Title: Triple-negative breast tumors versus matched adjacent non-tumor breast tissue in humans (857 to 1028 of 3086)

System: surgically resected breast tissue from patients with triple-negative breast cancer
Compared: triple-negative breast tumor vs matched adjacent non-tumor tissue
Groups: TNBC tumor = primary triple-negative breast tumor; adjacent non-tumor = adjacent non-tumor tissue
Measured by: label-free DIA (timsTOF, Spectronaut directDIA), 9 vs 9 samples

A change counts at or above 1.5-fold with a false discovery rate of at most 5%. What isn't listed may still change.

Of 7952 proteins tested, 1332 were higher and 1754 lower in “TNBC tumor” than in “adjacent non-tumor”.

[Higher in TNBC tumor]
Symbol,Protein,Fold change
PDIA5,Protein disulfide-isomerase A5,2.1-fold
SRSF3,Serine/arginine-rich splicing factor 3,2.1-fold
ITPR3,"Inositol 1,4,5-trisphosphate-gated calcium channel ITPR3",2.1-fold
G3BP2,Ras GTPase-activating protein-binding protein 2,2.1-fold
AVL9,Late secretory pathway protein AVL9 homolog,2.1-fold
SART1,U4/U6.U5 tri-snRNP-associated protein 1,2.1-fold
SEC16A,Protein transport protein Sec16A,2.1-fold
ENAH,Protein enabled homolog,2.1-fold
D7PBN3,Epithelial splicing regulatory protein 1,2.1-fold
GSPT1,Eukaryotic peptide chain release factor GTP-binding subunit ERF3A,2.1-fold
RPS27,Small ribosomal subunit protein eS27,2.1-fold
ACBD3,Golgi resident protein GCP60,2.1-fold
PABPC1,Polyadenylate-binding protein 1,2.1-fold
GRN,Progranulin,2.1-fold
TRAPPC6A,Trafficking protein particle complex subunit 6A,2.1-fold
CSNK1D,Casein kinase I isoform delta,2.1-fold
VAV3,Vav guanine nucleotide exchange factor 3,2.1-fold
B4DWB5,"cDNA FLJ53931, highly similar to Bifunctional 3'-phosphoadenosine5'-phosphosulfate synthetase 2",2.1-fold
MBOAT7,Membrane-bound acylglycerophosphatidylinositol O-acyltransferase MBOAT7,2.1-fold
ERCC3,General transcription and DNA repair factor IIH helicase/translocase subunit XPB,2.1-fold
CTNNBL1,Beta-catenin-like protein 1,2.1-fold
CRIP1,Cysteine-rich protein 1,2.1-fold
BCLAF1,Bcl-2-associated transcription factor 1,2.1-fold
HSD17B7,3-keto-steroid reductase/17-beta-hydroxysteroid dehydrogenase 7,2.1-fold
TIAL1,T-cluster binding protein,2.1-fold
YIPF5,Protein YIPF5,2.1-fold
HEATR3,HEAT repeat-containing protein 3,2.1-fold
NUDT21,Cleavage and polyadenylation specificity factor subunit 5,2.1-fold
PEX11B,Peroxisomal membrane protein 11B,2.1-fold
PPP2R5D,Serine/threonine-protein phosphatase 2A 56 kDa regulatory subunit delta isoform,2.1-fold
TRIP12,E3 ubiquitin-protein ligase,2.1-fold
FAM162A,Protein FAM162A,2.1-fold
BASP1,Brain acid soluble protein 1,2.1-fold
ABHD12,Lysophosphatidylserine lipase ABHD12,2.1-fold
DOHH,Deoxyhypusine hydroxylase,2.1-fold
SHTN1,Shootin-1,2-fold
GSDMD,Gasdermin-D,2-fold
MIF,Macrophage migration inhibitory factor,2-fold
NUP50,Nuclear pore complex protein Nup50,2-fold
CTSA,Lysosomal protective protein,2-fold
GDPD1,Lysophospholipase D GDPD1,2-fold
UBL5,Ubiquitin-like protein 5,2-fold
PMM2,Phosphomannomutase 2,2-fold
MRPL14,Large ribosomal subunit protein uL14m,2-fold
EPS8L2,Epidermal growth factor receptor kinase substrate 8-like protein 2,2-fold
HLA-C,"HLA class I histocompatibility antigen, C alpha chain",2-fold
RRM2,Ribonucleoside-diphosphate reductase subunit M2,2-fold
LIMA1,LIM domain and actin-binding protein 1,2-fold
DDX21,Nucleolar RNA helicase 2,2-fold
MRPL38,Large ribosomal subunit protein mL38,2-fold
INTS3,Integrator complex subunit 3,2-fold
TSC1-PDGFRB,receptor protein-tyrosine kinase,2-fold
SEC23B,Protein transport protein Sec23B,2-fold
MRPS25,Small ribosomal subunit protein mS25,2-fold
RPS10,Small ribosomal subunit protein eS10,2-fold
DPH1,2-(3-amino-3-carboxypropyl)histidine synthase subunit 1,2-fold
CCDC6,Coiled-coil domain-containing protein 6,2-fold
MATR3,Matrin-3,2-fold
VAMP8,Vesicle-associated membrane protein 8,2-fold
SQSTM1,Sequestosome-1,2-fold
IFIT2,Interferon-induced protein with tetratricopeptide repeats 2,2-fold
IWS1,Protein IWS1 homolog,2-fold
EFL1,Elongation factor-like GTPase 1,2-fold
PTK7,Inactive tyrosine-protein kinase 7,2-fold
TSTD1,Thiosulfate:glutathione sulfurtransferase,2-fold
PCK2,"Phosphoenolpyruvate carboxykinase [GTP], mitochondrial",2-fold
MCM6,DNA replication licensing factor MCM6,2-fold
LARP4,La-related protein 4,2-fold
GSTCD,Glutathione S-transferase C-terminal domain-containing protein,2-fold
RBM39,RNA-binding protein 39,2-fold
PPP1R10,Serine/threonine-protein phosphatase 1 regulatory subunit 10,2-fold
EEF2,Elongation factor 2,2-fold
TAX1BP1,Tax1-binding protein 1,2-fold
UBAP2L,Ubiquitin-associated protein 2-like,2-fold
ILKAP,Integrin-linked kinase-associated serine/threonine phosphatase 2C,2-fold
ARFIP2,Arfaptin-2,2-fold
TRIM3,Tripartite motif-containing protein 3,2-fold
SEC23IP,SEC23-interacting protein,2-fold
SLC4A1AP,Kanadaptin,2-fold
COPA,Coatomer subunit alpha,2-fold
ARCN1,Coatomer subunit delta,2-fold
RAN,GTP-binding nuclear protein Ran,2-fold
ACOT7,Cytosolic acyl coenzyme A thioester hydrolase,2-fold
HNRNPUL1,Heterogeneous nuclear ribonucleoprotein U-like protein 1,2-fold
CDK11B,Cyclin-dependent kinase 11B,2-fold
TAF15,TATA-binding protein-associated factor 2N,2-fold

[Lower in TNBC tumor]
Gene or accession,Name,Fold change
A0A5C2GAB7,IGH + IGL c62_heavy_IGHV3-7_IGHD3-22_IGHJ5,4.9-fold
A0A5C2FZL1,IGL c697_light_IGKV3-20_IGKJ2,4.9-fold
A0A5C2GQ14,IG c814_heavy_IGHV3-49_IGHD5-12_IGHJ4,4.9-fold
NEGR1,Neuronal growth regulator 1,4.9-fold
A0A5C2FV72,IGL c672_light_IGKV3-20_IGKJ3,4.9-fold
A0A5C2GJ87,IG c600_light_IGKV3-11_IGKJ5,4.9-fold
A0A5C2GF87,IGH + IGL c549_heavy_IGHV3-21_IGHD4-17_IGHJ4,4.9-fold
A0A5C2G6J2,IGH c277_heavy__IGHV3-49_IGHD3-22_IGHJ4,4.9-fold
A0A5C2GF22,IG c1325_heavy_IGHV1-18_IGHD5-18_IGHJ4,4.9-fold
SNCG,Gamma-synuclein,4.9-fold
A0A5C2GF98,IGH + IGL c39_light_IGKV2D-40_IGKJ2,4.9-fold
A0A5C2GDE0,IG c617_heavy_IGHV1-69_IGHD6-6_IGHJ1,4.9-fold
HP,Haptoglobin,4.9-fold
LAMC1,Laminin subunit gamma-1,4.8-fold
IGHG4,Immunoglobulin heavy constant gamma 4,4.8-fold
A0A5C2FX17,IGL c1224_light_IGKV4-1_IGKJ2,4.8-fold
A0A5C2G9Z6,IGH + IGL c38_light_IGLV1-51_IGLJ3,4.8-fold
LCN2,Neutrophil gelatinase-associated lipocalin,4.8-fold
A0A5C2FSU3,IGL c11_light_IGKV3-15_IGKJ2,4.8-fold
A0A5C2G0C4,IGL c1856_light_IGKV3-20_IGKJ1,4.8-fold
A0A5C2GGT1,IGH + IGL c391_light_IGKV4-1_IGKJ1,4.8-fold
A0A7S5BXC5,IGH c158_heavy_IGHV3-30_IGHD4-23_IGHJ2,4.8-fold
A0A5C2G8F6,IGH c214_heavy__IGHV1-18_IGHD3-16_IGHJ4,4.8-fold
A0A7S5C6W7,IGH c3325_heavy_IGHV1-18_IGHD3-10_IGHJ4,4.8-fold
A0A5C2G445,IGL c1073_light_IGKV1-5_IGKJ2,4.8-fold
A0A5C2G8N5,IGL c390_light_IGKV1-5_IGKJ2,4.8-fold
A0A7S5BYJ8,IGH c671_heavy_IGHV3-30_IGHD5-12_IGHJ6,4.8-fold
A0A5C2GBP9,IGH + IGL c525_light_IGKV3-15_IGKJ1,4.8-fold
A0A7S5EWG2,IGH c1049_heavy_IGHV3-11_IGHD6-13_IGHJ5,4.8-fold
A0A7S5C5S9,IGH c2455_heavy_IGHV1-46_IGHD3-22_IGHJ4,4.8-fold
A0A5C2G9F4,IGH c584_heavy__IGHV5-51_IGHD1-26_IGHJ4,4.8-fold
A0A5C2GBM4,IGH + IGL c591_heavy_IGHV1-69_IGHD3-16_IGHJ6,4.8-fold
A0A5C2FVG1,IGL c889_light_IGKV2D-28_IGKJ2,4.8-fold
DCN,Decorin,4.8-fold
MRAS,Ras-related protein M-Ras,4.8-fold
A0A5C2FZN7,IGL c2406_light_IGKV1D-39_IGKJ1,4.8-fold
A0A5C2FYH6,IGL c2011_light_IGKV1D-33_IGKJ4,4.8-fold
A0A5C2GVM3,IG c846_light_IGKV3-20_IGKJ4,4.8-fold
A0A5C2G1N6,IGL c3052_light_IGKV3-20_IGKJ1,4.7-fold
A0A5C2GG58,IG c1098_heavy_IGHV3-49_IGHD3-3_IGHJ6,4.7-fold
A0A5C2GQE2,IG c1338_heavy_IGHV5-51_IGHD4-17_IGHJ4,4.7-fold
A0A5C2GTK4,IG c804_light_IGKV3-15_IGKJ3,4.7-fold
F13B,Coagulation factor XIII B chain,4.7-fold
A0A5C2G3M4,IGL c2037_light_IGKV1D-39_IGKJ1,4.7-fold
A0A5C2G4A9,IGL c1133_light_IGKV3-20_IGKJ1,4.7-fold
A0A7T0PY07,Immunglobulin kappa chain variable region,4.7-fold
MRC1,Macrophage mannose receptor 1,4.7-fold
AIFM2,Ferroptosis suppressor protein 1,4.7-fold
A0A5C2GGG1,IG c652_heavy_IGHV3-74_IGHD3-3_IGHJ6,4.7-fold
A0A5C2GAL0,IGH + IGL c112_heavy_IGHV3-23_IGHD5-24_IGHJ6,4.7-fold
A0A7S5EW50,IGH c108_heavy_IGHV4-39_IGHD6-19_IGHJ4,4.7-fold
PRTN3,Myeloblastin,4.7-fold
BBS5,BBSome complex member BBS5,4.7-fold
A0A5C2GDG4,IGH + IGL c514_light_IGKV1-27_IGKJ1,4.7-fold
A0A5C2GGC9,IG c107_heavy_IGHV2-70_IGHD6-6_IGHJ4,4.7-fold
A0A5C2GHD2,IGH + IGL c145_heavy_IGHV3-15_IGHD3-10_IGHJ4,4.7-fold
A0A5C2FVX0,IGL c230_light_IGKV3-11_IGKJ2,4.7-fold
A0A5C2G0H2,IGL c1916_light_IGKV2D-28_IGKJ2,4.7-fold
A2KBC1,Anti-(ED-B) scFV,4.7-fold
A0A5C2GZG9,IG c1078_light_IGKV1-27_IGKJ3,4.7-fold
ZG16B,Pancreatic adenocarcinoma up-regulated factor,4.7-fold
A0A5C2GDC1,IGH + IGL c90_light_IGKV4-1_IGKJ4,4.7-fold
A0A5C2FUG7,IGL c224_light_IGKV1D-13_IGKJ4,4.7-fold
COL21A1,Collagen alpha-1(XXI) chain,4.7-fold
A0A5C2FWX2,IGL c620_light_IGLV1-44_IGLJ3,4.7-fold
A0A5C2GY62,IG c1843_light_IGLV1-51_IGLJ3,4.6-fold
A0A5C2GSJ3,IG c1460_heavy_IGHV1-69_IGHD1-26_IGHJ6,4.6-fold
A0A7S5EWS4,IGH c783_heavy_IGHV1-2_IGHD5-18_IGHJ5,4.6-fold
LRG1,Leucine-rich alpha-2-glycoprotein,4.6-fold
A0A7S5BXZ0,IGH c261_heavy_IGHV3-23_IGHD2-15_IGHJ4,4.6-fold
A0A7S5C5Q0,IGH c3574_heavy_IGHV3-23_IGHD4-17_IGHJ4,4.6-fold
A0A5C2GFC3,IG c332_heavy_IGHV3-7_IGHD2-15_IGHJ1,4.6-fold
SELENOP,Selenoprotein P,4.6-fold
LILRB5,Leukocyte immunoglobulin like receptor B5,4.6-fold
PRKAR2B,cAMP-dependent protein kinase type II-beta regulatory subunit,4.6-fold
A0A7S5EUT2,IGH c152_heavy_IGHV1-46_IGHD6-19_IGHJ3,4.6-fold
SAA2-SAA4,SAA2-SAA4 readthrough,4.6-fold
A0A5C2GPF3,IG c1230_light_IGKV1-6_IGKJ1,4.6-fold
A0A5C2GNS8,IG c400_heavy_IGHV3-49_IGHD5-18_IGHJ4,4.6-fold
HSD11B1,11-beta-hydroxysteroid dehydrogenase 1,4.6-fold
A0A5C2FU87,IGL c134_light_IGKV3-20_IGKJ1,4.6-fold
A0A7S5BZS1,IGH c469_heavy_IGHV3-74_IGHD3-22_IGHJ3,4.5-fold
A0A5C2GLY3,IG c366_heavy_IGHV3-7_IGHD1-26_IGHJ4,4.5-fold
A0A5C2G9T9,IGH + IGL c600_heavy_IGHV3-23_IGHD3-3_IGHJ3,4.5-fold
A0A5C2GMS9,IG c1318_light_IGKV3-20_IGKJ2,4.5-fold
CAVIN3,Caveolae-associated protein 3,4.5-fold